== Proteins co-purifying with FLAG-tagged USP19 versus FLAG-tagged MXRA8 in human HEK293T cells ==

HEK293T cells were transiently transfected with FLAG-tagged USP19 or FLAG-tagged MXRA8, kept in serum-free medium, and lysed. The tagged proteins and their partners were captured on anti-FLAG beads and released with FLAG peptide. USP19 is a deubiquitinase, many of whose splice forms are anchored in the endoplasmic reticulum, and it has been linked to unconventional secretion and autophagy. MXRA8 is an unrelated membrane protein that serves here as a control bait.

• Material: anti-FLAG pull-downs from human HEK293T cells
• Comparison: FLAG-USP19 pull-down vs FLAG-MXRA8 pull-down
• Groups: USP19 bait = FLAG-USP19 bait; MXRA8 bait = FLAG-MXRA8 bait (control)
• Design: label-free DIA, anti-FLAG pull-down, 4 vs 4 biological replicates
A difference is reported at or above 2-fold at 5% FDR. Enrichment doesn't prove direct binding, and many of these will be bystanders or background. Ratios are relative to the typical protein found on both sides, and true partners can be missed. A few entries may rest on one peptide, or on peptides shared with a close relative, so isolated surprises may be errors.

Of 4574 proteins tested, 383 were enriched.

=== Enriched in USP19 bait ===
• USP19 Ubiquitin carboxyl-terminal hydrolase 19; 200-fold
• GOPC Golgi-associated PDZ and coiled-coil motif-containing protein; 110-fold
• XPNPEP3 Xaa-Pro aminopeptidase 3; 71-fold
• HSP90AA1 Heat shock protein HSP 90-alpha; 67-fold
• NEURL4 Neuralized-like protein 4; 23-fold
• HSP90AB1 Heat shock protein HSP 90-beta; 22-fold
• HERC2 E3 ubiquitin-protein ligase HERC2; 19-fold
• CHORDC1 Cysteine and histidine-rich domain-containing protein 1; 16-fold
• PTGES3 Prostaglandin E synthase 3; 14-fold
• CS Citrate synthase, mitochondrial; 14-fold
• TMEM245 Transmembrane protein 245; 12-fold
• RNH1 Ribonuclease inhibitor; 9.9-fold
• PPP5C Serine/threonine-protein phosphatase 5; 9.1-fold
• AP5Z1 AP-5 complex subunit zeta-1; 7.5-fold
• FBXO3 F-box only protein 3; 7.5-fold
• ACTN1 Alpha-actinin-1; 6.8-fold
• TRMT11 tRNA (guanine(10)-N(2))-methyltransferase TRMT11; 6.6-fold
• TMBIM6 Bax inhibitor 1; 6.3-fold
• TTC4 Tetratricopeptide repeat protein 4; 6.2-fold
• SLC6A6 Sodium- and chloride-dependent taurine transporter; 5.9-fold
• SEPHS1 Selenide, water dikinase 1; 5.5-fold
• SLC38A2 Sodium-coupled neutral amino acid symporter 2; 5.4-fold
• PUSL1 tRNA pseudouridine synthase-like 1; 5.4-fold
• CEP192 Centrosomal protein of 192 kDa; 5-fold
• DDHD1 Phospholipase DDHD1; 4.9-fold
• SCAMP4 Secretory carrier-associated membrane protein 4; 4.7-fold
• GINS3 DNA replication complex GINS protein PSF3; 4.6-fold
• GJA1 Gap junction alpha-1 protein; 4.6-fold
• LRRC1 Leucine-rich repeat-containing protein 1; 4.6-fold
• NUDCD1 NudC domain-containing protein 1; 4.6-fold
• MRFAP1L2 MORF4 family associated protein 1 like 2; 4.6-fold
• ATG7 Ubiquitin-like modifier-activating enzyme ATG7; 4.6-fold
• ARIH1 E3 ubiquitin-protein ligase ARIH1; 4.5-fold
• PEF1 Peflin; 4.5-fold
• SEC61G Protein transport protein Sec61 subunit gamma; 4.4-fold
• TPRKB EKC/KEOPS complex subunit TPRKB; 4.3-fold
• TYW1 S-adenosyl-L-methionine-dependent tRNA 4-demethylwyosine synthase TYW1; 4.3-fold
• NR3C1 Glucocorticoid receptor; 4.2-fold
• GINS2 DNA replication complex GINS protein PSF2; 4.2-fold
• USP33 Ubiquitin carboxyl-terminal hydrolase 33; 4.2-fold
• TUBA3C/TUBA3D/TUBA3E/… Tubulin alpha-3C chain; 4.2-fold
• MAPK14 Mitogen-activated protein kinase 14; 4.2-fold
• SLC7A1 High affinity cationic amino acid transporter 1; 4.1-fold
• SUCLG2 Succinate--CoA ligase [GDP-forming] subunit beta, mitochondrial; 4.1-fold
• DCAF16 DDB1- and CUL4-associated factor 16; 4-fold
• CDC37 Hsp90 co-chaperone Cdc37; 3.9-fold
• ANKMY2 Ankyrin repeat and MYND domain-containing protein 2; 3.9-fold
• ANAPC11 Anaphase-promoting complex subunit 11; 3.9-fold
• CD46 Membrane cofactor protein; 3.8-fold
• ZYG11A Protein zyg-11 homolog A; 3.8-fold
• NUP155 Nuclear pore complex protein Nup155; 3.8-fold
• YIPF4 Protein YIPF4; 3.8-fold
• DCTD Deoxycytidylate deaminase; 3.7-fold
• HM13 Signal peptide peptidase; 3.7-fold
• MUL1 Mitochondrial ubiquitin ligase activator of NFKB 1; 3.7-fold
• FBXO30 F-box only protein 30; 3.7-fold
• AHSA1 Activator of 90 kDa heat shock protein ATPase homolog 1; 3.6-fold
• MYLK3 Myosin light chain kinase 3; 3.6-fold
• VCPIP1 Deubiquitinating protein VCPIP1; 3.6-fold
• DCAF5 DDB1- and CUL4-associated factor 5; 3.5-fold
• HS6ST2 Heparan-sulfate 6-O-sulfotransferase 2; 3.5-fold
• AHCYL1 S-adenosylhomocysteine hydrolase-like protein 1; 3.5-fold
• TGDS dTDP-D-glucose 4,6-dehydratase; 3.5-fold
• TYSND1 Peroxisomal leader peptide-processing protease; 3.4-fold
• BAK1 Bcl-2 homologous antagonist/killer; 3.4-fold
• DPCD Protein DPCD; 3.3-fold
• ZFYVE26 Zinc finger FYVE domain-containing protein 26; 3.3-fold
• C3orf38 Uncharacterized protein C3orf38; 3.3-fold
• CHRNA5 Neuronal acetylcholine receptor subunit alpha-5; 3.3-fold
• AGL Glycogen debranching enzyme; 3.2-fold
• CAP1 Adenylyl cyclase-associated protein 1; 3.2-fold
• OLA1 Obg-like ATPase 1; 3.2-fold
• CPNE1 Copine-1; 3.2-fold
• GNB2 Guanine nucleotide-binding protein G(I)/G(S)/G(T) subunit beta-2; 3.2-fold
• DEGS1 Sphingolipid delta(4)-desaturase DES1; 3.2-fold
• YIPF5 Protein YIPF5; 3.2-fold
• TANGO6 Transport and Golgi organization protein 6 homolog; 3.2-fold
• TMEM39A Transmembrane protein 39A; 3.2-fold
• MCM8 DNA helicase MCM8; 3.2-fold
• COX20 Cytochrome c oxidase assembly protein COX20, mitochondrial; 3.2-fold
• GINS4 DNA replication complex GINS protein SLD5; 3.1-fold
• REEP5 Receptor expression-enhancing protein 5; 3.1-fold
• USP20 Ubiquitin carboxyl-terminal hydrolase 20; 3.1-fold
• DYNC2H1 Cytoplasmic dynein 2 heavy chain 1; 3.1-fold
• MAGED4 Melanoma-associated antigen D4; 3.1-fold
• SMUG1 Single-strand selective monofunctional uracil DNA glycosylase; 3.1-fold
• HSPA6 Heat shock 70 kDa protein 6; 3.1-fold
• RNF14 E3 ubiquitin-protein ligase RNF14; 3.1-fold
• FKBP5 Peptidyl-prolyl cis-trans isomerase FKBP5; 3.1-fold
• ECH1 Delta(3,5)-Delta(2,4)-dienoyl-CoA isomerase, mitochondrial; 3.1-fold
• DOLPP1 Dolichyldiphosphatase 1; 3-fold
• LDAH Lipid droplet-associated hydrolase; 3-fold
• PLS3 Plastin-3; 3-fold
• SMYD4 Protein-lysine N-methyltransferase SMYD4; 3-fold
• PIGX GPI alpha-1,4-mannosyltransferase I, stabilizing subunit; 3-fold
• UBE2D3/UBE2D2 Ubiquitin-conjugating enzyme E2 D3; 3-fold
• TRIM4 E3 ubiquitin-protein ligase TRIM4; 3-fold
• FEZ2 Fasciculation and elongation protein zeta-2; 3-fold
• TRIM37 E3 ubiquitin-protein ligase TRIM37; 3-fold
• ECI2 Enoyl-CoA delta isomerase 2; 2.9-fold
• WASHC4 WASH complex subunit 4; 2.9-fold
• TMT1A Thiol S-methyltransferase TMT1A; 2.9-fold
• SLFN11 Schlafen family member 11; 2.9-fold
• STIP1 Stress-induced-phosphoprotein 1; 2.9-fold
• TMEM147 BOS complex subunit TMEM147; 2.9-fold
• EFNB2 Ephrin-B2; 2.9-fold
• CEP76 Centrosomal protein of 76 kDa; 2.9-fold
• EFL1 Elongation factor-like GTPase 1; 2.9-fold
• POLG DNA polymerase subunit gamma-1; 2.9-fold
• EDRF1 Erythroid differentiation-related factor 1; 2.8-fold
• TAP2 Antigen peptide transporter 2; 2.8-fold
• TMEM164 Transmembrane protein 164; 2.8-fold
• TOMM34 Mitochondrial import receptor subunit TOM34; 2.8-fold
• HUS1 Checkpoint protein HUS1; 2.8-fold
• ANGEL1 Protein angel homolog 1; 2.8-fold
• PRAF2 PRA1 family protein 2; 2.8-fold
• PPM1L Protein phosphatase 1L; 2.8-fold
• NCOA4 Nuclear receptor coactivator 4; 2.8-fold
• WDR62 WD repeat-containing protein 62; 2.8-fold
• C5orf34 Uncharacterized protein C5orf34; 2.8-fold
• PDE3B cGMP-inhibited 3',5'-cyclic phosphodiesterase 3B; 2.8-fold
• DPH2 2-(3-amino-3-carboxypropyl)histidine synthase subunit 2; 2.8-fold
• ASB3 Ankyrin repeat and SOCS box protein 3; 2.8-fold
• RIC8A Chaperone Ric-8A; 2.8-fold
• UNC45A Protein unc-45 homolog A; 2.8-fold
• POR NADPH--cytochrome P450 reductase; 2.8-fold
• UBE2L3 Ubiquitin-conjugating enzyme E2 L3; 2.8-fold
• SLC33A1 Acetyl-coenzyme A transporter 1; 2.8-fold
• RADX RPA-related protein RADX; 2.7-fold
• PPP2R5C Serine/threonine-protein phosphatase 2A 56 kDa regulatory subunit gamma isoform; 2.7-fold
• MRPS18C Small ribosomal subunit protein bS18m; 2.7-fold
• UGCG Ceramide glucosyltransferase; 2.7-fold
• STAT5B Signal transducer and activator of transcription 5B; 2.7-fold
• ARIH2 E3 ubiquitin-protein ligase ARIH2; 2.7-fold
• HJURP Holliday junction recognition protein; 2.7-fold
• SLC12A6 Solute carrier family 12 member 6; 2.7-fold
• CYP51A1 Lanosterol 14-alpha demethylase; 2.7-fold
• SSRP1 FACT complex subunit SSRP1; 2.7-fold
• CD276 CD276 antigen; 2.7-fold
• RELA Transcription factor p65; 2.7-fold
• DENND5A DENN domain-containing protein 5A; 2.7-fold
• MCCC2 Methylcrotonoyl-CoA carboxylase beta chain, mitochondrial; 2.7-fold
• HSPA1A/HSPA1B Heat shock 70 kDa protein 1A; 2.7-fold
• FAM135A Protein FAM135A; 2.7-fold
• NET1 Neuroepithelial cell-transforming gene 1 protein; 2.7-fold
• SNX14 Sorting nexin-14; 2.6-fold
• DNAJC7 DnaJ homolog subfamily C member 7; 2.6-fold
• GPR108 Protein GPR108; 2.6-fold
• PPP2R2A Serine/threonine-protein phosphatase 2A 55 kDa regulatory subunit B alpha isoform; 2.6-fold
• ABHD3 Phospholipase ABHD3; 2.6-fold
• SQLE Squalene monooxygenase; 2.6-fold
• RABL2A/RABL2B Rab-like protein 2A; 2.6-fold
• TMEM177 Transmembrane protein 177; 2.6-fold
• NSL1 Kinetochore-associated protein NSL1 homolog; 2.6-fold
• AGPAT1 1-acyl-sn-glycerol-3-phosphate acyltransferase alpha; 2.6-fold
• LMTK2 Serine/threonine-protein kinase LMTK2; 2.6-fold
• AAGAB Alpha- and gamma-adaptin-binding protein p34; 2.6-fold
• PIDD1 p53-induced death domain-containing protein 1; 2.6-fold
• ELOVL5 Very long chain fatty acid elongase 5; 2.6-fold
• KLHL26 Kelch-like protein 26; 2.6-fold
• POLR2B DNA-directed RNA polymerase II subunit RPB2; 2.6-fold
• HACL1 2-hydroxyacyl-CoA lyase 1; 2.6-fold
• TSNAX Translin-associated protein X; 2.6-fold
• ATG3 Ubiquitin-like-conjugating enzyme ATG3; 2.6-fold
• FANCB Fanconi anemia group B protein; 2.6-fold
• SDHC Succinate dehydrogenase cytochrome b560 subunit, mitochondrial; 2.6-fold
• HERPUD1 Homocysteine-responsive endoplasmic reticulum-resident ubiquitin-like domain member 1 protein; 2.6-fold
• MTR Methionine synthase; 2.6-fold
• CLCN3 H(+)/Cl(-) exchange transporter 3; 2.5-fold
• CERS6 Ceramide synthase 6; 2.5-fold
• NCAPG2 Condensin-2 complex subunit G2; 2.5-fold
• SHKBP1 SH3KBP1-binding protein 1; 2.5-fold
• NRDC Nardilysin; 2.5-fold
• RTTN Rotatin; 2.5-fold
• NLE1 Notchless protein homolog 1; 2.5-fold
• SEC23IP SEC23-interacting protein; 2.5-fold
• USP9Y Ubiquitin carboxyl-terminal hydrolase 9Y; 2.5-fold
• RAB1A Ras-related protein Rab-1A; 2.5-fold
• DNA2 DNA replication ATP-dependent helicase/nuclease DNA2; 2.5-fold
• RCE1 CAAX prenyl protease 2; 2.5-fold
• PRPSAP2 Phosphoribosyl pyrophosphate synthase-associated protein 2; 2.5-fold
• FBXO22 F-box only protein 22; 2.5-fold
• MELK Maternal embryonic leucine zipper kinase; 2.5-fold
• GPSM1 G-protein-signaling modulator 1; 2.5-fold
• CCNH Cyclin-H; 2.5-fold
• CAPN7 Calpain-7; 2.5-fold
• GNB1 Guanine nucleotide-binding protein G(I)/G(S)/G(T) subunit beta-1; 2.5-fold
• GSPT1 Eukaryotic peptide chain release factor GTP-binding subunit ERF3A; 2.4-fold
• PIGH Phosphatidylinositol N-acetylglucosaminyltransferase subunit H; 2.4-fold
• BZW1 eIF5-mimic protein 2; 2.4-fold
• NUS1 Dehydrodolichyl diphosphate synthase complex subunit NUS1; 2.4-fold
• MFN1 Mitofusin-1; 2.4-fold
• YBEY Endoribonuclease YbeY; 2.4-fold
• FKBP8 Peptidyl-prolyl cis-trans isomerase FKBP8; 2.4-fold
• G6PC3 Glucose-6-phosphatase 3; 2.4-fold
• MICU2 Calcium uptake protein 2, mitochondrial; 2.4-fold
• FANCA Fanconi anemia group A protein; 2.4-fold
• COMTD1 Catechol O-methyltransferase domain-containing protein 1; 2.4-fold
• PYGL Glycogen phosphorylase, liver form; 2.4-fold
• SLC25A40 Mitochondrial glutathione transporter SLC25A40; 2.4-fold
• KCTD16/KCTD8 BTB/POZ domain-containing protein KCTD16; 2.4-fold
• RDH10 Retinol dehydrogenase 10; 2.4-fold
• NDUFA11 NADH dehydrogenase [ubiquinone] 1 alpha subcomplex subunit 11; 2.4-fold
• SLC6A15 Sodium-dependent neutral amino acid transporter B(0)AT2; 2.4-fold
• PTPRK Receptor-type tyrosine-protein phosphatase kappa; 2.3-fold
• RTN3 Reticulon-3; 2.3-fold
• WRNIP1 ATPase WRNIP1; 2.3-fold
• HAT1 Histone acetyltransferase type B catalytic subunit; 2.3-fold
• PPA2 Inorganic pyrophosphatase 2, mitochondrial; 2.3-fold
• GLS Glutaminase kidney isoform, mitochondrial; 2.3-fold
• NPC1 NPC intracellular cholesterol transporter 1; 2.3-fold
• SLC37A4 Glucose-6-phosphate exchanger SLC37A4; 2.3-fold
• CIAO2A Cytosolic iron-sulfur assembly component 2A; 2.3-fold
• IMPDH2 Inosine-5'-monophosphate dehydrogenase 2; 2.3-fold
• PPP1R15B Protein phosphatase 1 regulatory subunit 15B; 2.3-fold
• MAPK1 Mitogen-activated protein kinase 1; 2.3-fold
• POLR2G DNA-directed RNA polymerase II subunit RPB7; 2.3-fold
• DHDDS Dehydrodolichyl diphosphate synthase complex subunit DHDDS; 2.3-fold
• TIPRL TIP41-like protein; 2.3-fold
• STK39 STE20/SPS1-related proline-alanine-rich protein kinase; 2.3-fold
• INPP5K Inositol polyphosphate 5-phosphatase K; 2.3-fold
• TMEM209 Transmembrane protein 209; 2.3-fold
• KLHL18 Kelch-like protein 18; 2.3-fold
• USP24 Ubiquitin carboxyl-terminal hydrolase 24; 2.3-fold
• SGPP1 Sphingosine-1-phosphate phosphatase 1; 2.3-fold
• ABCB1 ATP-dependent translocase ABCB1; 2.3-fold
• USP7 Ubiquitin carboxyl-terminal hydrolase 7; 2.3-fold
• TRIM47 E3 ubiquitin-protein ligase TRIM47; 2.3-fold
• TM9SF3 Transmembrane 9 superfamily member 3; 2.3-fold
• THUMPD3 tRNA (guanine(6)-N(2))-methyltransferase THUMP3; 2.3-fold
• ZFPL1 Zinc finger protein-like 1; 2.3-fold
• HSPH1 Heat shock protein 105 kDa; 2.3-fold
• FLAD1 FAD synthase; 2.3-fold
• VMP1 Vacuole membrane protein 1; 2.3-fold
• BTN2A2 Butyrophilin subfamily 2 member A2; 2.3-fold
• GABPA GA-binding protein alpha chain; 2.3-fold
• WDR81 WD repeat-containing protein 81; 2.3-fold
• DCAF11 DDB1- and CUL4-associated factor 11; 2.3-fold
• BCCIP BRCA2 and CDKN1A-interacting protein; 2.2-fold
• UFC1 Ubiquitin-fold modifier-conjugating enzyme 1; 2.2-fold
• HSPBP1 Hsp70-binding protein 1; 2.2-fold
• FAM118B Protein FAM118B; 2.2-fold
• GNPAT Dihydroxyacetone phosphate acyltransferase; 2.2-fold
• PNMA2 Paraneoplastic antigen Ma2; 2.2-fold
• FLNB Filamin-B; 2.2-fold
• WDR41 WD repeat-containing protein 41; 2.2-fold
• SCFD1 Sec1 family domain-containing protein 1; 2.2-fold
• GPN3 GPN-loop GTPase 3; 2.2-fold
• KDM5C Lysine-specific demethylase 5C; 2.2-fold
• CAPN2 Calpain-2 catalytic subunit; 2.2-fold
• PAN2 PAN2-PAN3 deadenylation complex catalytic subunit PAN2; 2.2-fold
• LAS1L Ribosomal biogenesis protein LAS1L; 2.2-fold
• DGKH Diacylglycerol kinase eta; 2.2-fold
• PI4KB Phosphatidylinositol 4-kinase beta; 2.2-fold
• LIG1 DNA ligase 1; 2.2-fold
• ECD Protein ecdysoneless homolog; 2.2-fold
• FANCD2 Fanconi anemia group D2 protein; 2.2-fold
• WRAP73 WD repeat-containing protein WRAP73; 2.2-fold
• DGKE Diacylglycerol kinase epsilon; 2.2-fold
• CPEB4/CPEB2/CPEB3 Cytoplasmic polyadenylation element-binding protein 4; 2.2-fold
• HSPA1L Heat shock 70 kDa protein 1-like; 2.2-fold
• TMCO1 Calcium load-activated calcium channel; 2.2-fold
• LANCL1 Glutathione S-transferase LANCL1; 2.2-fold
• SNX18 Sorting nexin-18; 2.2-fold
• ATP13A3 Polyamine-transporting ATPase 13A3; 2.2-fold
• RNF5 E3 ubiquitin-protein ligase RNF5; 2.2-fold
• BLTP2 Bridge-like lipid transfer protein family member 2; 2.2-fold
• CAPZB F-actin-capping protein subunit beta; 2.2-fold
• TNPO1 Transportin-1; 2.2-fold
• DCAF1 DDB1- and CUL4-associated factor 1; 2.2-fold
• HACD3 Very-long-chain (3R)-3-hydroxyacyl-CoA dehydratase 3; 2.2-fold
• HGH1 Protein HGH1 homolog; 2.1-fold
• POLE DNA polymerase epsilon catalytic subunit A; 2.1-fold
• LSM4 U6 snRNA-associated Sm-like protein LSm4; 2.1-fold
• ICMT Protein-S-isoprenylcysteine O-methyltransferase; 2.1-fold
• WLS Protein wntless homolog; 2.1-fold
• TUBA4A Tubulin alpha-4A chain; 2.1-fold
• CDC45 Cell division control protein 45 homolog; 2.1-fold
• WASHC5 WASH complex subunit 5; 2.1-fold
• SIGMAR1 Sigma non-opioid intracellular receptor 1; 2.1-fold
• SELENOI Ethanolaminephosphotransferase 1; 2.1-fold
• PRDX2 Peroxiredoxin-2; 2.1-fold
• CTDNEP1 CTD nuclear envelope phosphatase 1; 2.1-fold
• COX11 Cytochrome c oxidase assembly protein COX11, mitochondrial; 2.1-fold
• FASN Fatty acid synthase; 2.1-fold
• UNC13B Protein unc-13 homolog B; 2.1-fold
• LCLAT1 Lysocardiolipin acyltransferase 1; 2.1-fold
• FADS1 Acyl-CoA (8-3)-desaturase; 2.1-fold
• LANCL2 LanC-like protein 2; 2.1-fold
• ACTN4 Alpha-actinin-4; 2.1-fold
• ZNF185 Zinc finger protein 185; 2.1-fold
• PFAS Phosphoribosylformylglycinamidine synthase; 2.1-fold
• ARF6 ADP-ribosylation factor 6; 2.1-fold
• GNG5B/GNG5 Guanine nucleotide-binding protein G(I)/G(S)/G(O) subunit gamma-5B; 2.1-fold
• ANP32B Acidic leucine-rich nuclear phosphoprotein 32 family member B; 2.1-fold
• LAMTOR3 Ragulator complex protein LAMTOR3; 2.1-fold
• USP30 Ubiquitin carboxyl-terminal hydrolase 30; 2.1-fold
• GNB1L Guanine nucleotide-binding protein subunit beta-like protein 1; 2.1-fold
• MRPL52 Large ribosomal subunit protein mL52; 2.1-fold
• INTS14 Integrator complex subunit 14; 2.1-fold
• MAGED1 Melanoma-associated antigen D1; 2.1-fold
• TARS1 Threonine--tRNA ligase 1, cytoplasmic; 2.1-fold
• FAHD1 Oxaloacetate tautomerase FAHD1, mitochondrial; 2.1-fold
• RAB3GAP2 Rab3 GTPase-activating protein non-catalytic subunit; 2.1-fold
• AASDHPPT L-aminoadipate-semialdehyde dehydrogenase-phosphopantetheinyl transferase; 2.1-fold
• SLC1A5 Neutral amino acid transporter B(0); 2.1-fold
• HMGCR 3-hydroxy-3-methylglutaryl-coenzyme A reductase; 2.1-fold
• TASOR Protein TASOR; 2.1-fold
• ATG2A Autophagy-related protein 2 homolog A; 2.1-fold
• NUP160 Nuclear pore complex protein Nup160; 2.1-fold
• C3orf33 Protein C3orf33; 2.1-fold
• PFKM ATP-dependent 6-phosphofructokinase, muscle type; 2.1-fold
• RAB3GAP1 Rab3 GTPase-activating protein catalytic subunit; 2.1-fold
• CAPZA2 F-actin-capping protein subunit alpha-2; 2.1-fold
• ATP5MK ATP synthase F(0) complex subunit k, mitochondrial; 2.1-fold
• CAPZA1 F-actin-capping protein subunit alpha-1; 2-fold
• UBR1 E3 ubiquitin-protein ligase UBR1; 2-fold
• ABHD13 Protein ABHD13; 2-fold
• PPM1A Protein phosphatase 1A; 2-fold
• CRBN Protein cereblon; 2-fold
• PPP2R1A Serine/threonine-protein phosphatase 2A 65 kDa regulatory subunit A alpha isoform; 2-fold
• SMG8 Nonsense-mediated mRNA decay factor SMG8; 2-fold
• SPCS2 Signal peptidase complex subunit 2; 2-fold
• PIKFYVE 1-phosphatidylinositol 3-phosphate 5-kinase; 2-fold
• OSBPL9 Oxysterol-binding protein-related protein 9; 2-fold
• IPO5 Importin-5; 2-fold
• ARMC6 Armadillo repeat-containing protein 6; 2-fold
• PRDX3 Thioredoxin-dependent peroxide reductase, mitochondrial; 2-fold
• MGAT5 Alpha-1,6-mannosylglycoprotein 6-beta-N-acetylglucosaminyltransferase A; 2-fold
• USP11 Ubiquitin carboxyl-terminal hydrolase 11; 2-fold
• ALG1 Chitobiosyldiphosphodolichol beta-mannosyltransferase; 2-fold
• DUSP11 RNA/RNP complex-1-interacting phosphatase; 2-fold
• NOTCH2 Neurogenic locus notch homolog protein 2; 2-fold
• ESYT1 Extended synaptotagmin-1; 2-fold
• ATP6AP2 Renin receptor; 2-fold
• RPAP1 RNA polymerase II-associated protein 1; 2-fold
• MSMO1 Methylsterol monooxygenase 1; 2-fold

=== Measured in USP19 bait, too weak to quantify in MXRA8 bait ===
• EIF2AK1 Eukaryotic translation initiation factor 2-alpha kinase 1; 4/4 replicates
• SIAH1 E3 ubiquitin-protein ligase SIAH1; 4/4 replicates
• SIAH2 E3 ubiquitin-protein ligase SIAH2; 4/4 replicates
• LYPLAL1 Lysophospholipase-like protein 1; 4/4 replicates
• UBE2R2 Ubiquitin-conjugating enzyme E2 R2; 4/4 replicates
• CDC37L1 Hsp90 co-chaperone Cdc37-like 1; 4/4 replicates
• PBK Lymphokine-activated killer T-cell-originated protein kinase; 4/4 replicates
• PPP2R2D Serine/threonine-protein phosphatase 2A 55 kDa regulatory subunit B delta isoform; 4/4 replicates
• CHAC2 Glutathione-specific gamma-glutamylcyclotransferase 2; 4/4 replicates
• CPLANE1 Ciliogenesis and planar polarity effector 1; 4/4 replicates
• GPX4 Phospholipid hydroperoxide glutathione peroxidase GPX4; 4/4 replicates
• FLVCR1 Choline/ethanolamine transporter FLVCR1; 4/4 replicates
• SLC29A1 Equilibrative nucleoside transporter 1; 4/4 replicates
• ADISSP Adipose-secreted signaling protein; 4/4 replicates
• FZD6 Frizzled-6; 4/4 replicates
• UBA3 NEDD8-activating enzyme E1 catalytic subunit; 4/4 replicates
• HSP90AA2P Heat shock protein HSP 90-alpha A2; 4/4 replicates
• HSP90AA4P Putative heat shock protein HSP 90-alpha A4; 4/4 replicates
• RAB3B Ras-related protein Rab-3B; 4/4 replicates
• MAPK9 Mitogen-activated protein kinase 9; 4/4 replicates
• FTO Alpha-ketoglutarate-dependent dioxygenase FTO; 4/4 replicates
• SHPRH E3 ubiquitin-protein ligase SHPRH; 4/4 replicates
• TMED8 Protein TMED8; 4/4 replicates
• BBS1 BBSome complex member BBS1; 4/4 replicates
• UTP25 U3 small nucleolar RNA-associated protein 25 homolog; 4/4 replicates
• PRKD1 Serine/threonine-protein kinase D1; 4/4 replicates
• ZDHHC17 Palmitoyltransferase ZDHHC17; 4/4 replicates
• THNSL1 Threonine synthase-like 1; 4/4 replicates
• SLC19A2 Thiamine transporter 1; 4/4 replicates
• RNF167 E3 ubiquitin-protein ligase RNF167; 4/4 replicates
• LRP4 Low-density lipoprotein receptor-related protein 4; 4/4 replicates
• PRKCB Protein kinase C beta type; 4/4 replicates
• OSBP Oxysterol-binding protein 1; 4/4 replicates
• NACC1 Nucleus accumbens-associated protein 1; 4/4 replicates
• BCAS3 BCAS3 microtubule associated cell migration factor; 4/4 replicates
• ZSWIM9 Uncharacterized protein ZSWIM9; 4/4 replicates
• PPP2R1B Serine/threonine-protein phosphatase 2A 65 kDa regulatory subunit A beta isoform; 4/4 replicates
• SMIM1 Small integral membrane protein 1; 4/4 replicates
• RNF139 E3 ubiquitin-protein ligase RNF139; 4/4 replicates
• AK2 Adenylate kinase 2, mitochondrial; 4/4 replicates
• CASP7 Caspase-7; 4/4 replicates
• BBS2 BBSome complex member BBS2; 4/4 replicates
• UBE3D E3 ubiquitin-protein ligase E3D; 4/4 replicates
• PLEKHA3 Pleckstrin homology domain-containing family A member 3; 4/4 replicates
• ANKRD16 Ankyrin repeat domain-containing protein 16; 4/4 replicates
• RAB4A Ras-related protein Rab-4A; 4/4 replicates

HSP90-alpha and HSP90-beta are strongly enriched with USP19, together with several HSP90 co-chaperones, including CHORDC1, PTGES3 (p23), PPP5C, TTC4 and CDC37L1. This fits the HSP90-binding CS domains that USP19 carries. The E3 ligase HERC2 and its partner NEURL4 are also enriched. Because the comparison is against another overexpressed bait rather than an empty vector, proteins that bind MXRA8 score as lower with USP19 and are not listed here, and proteins sticking to both baits cancel out.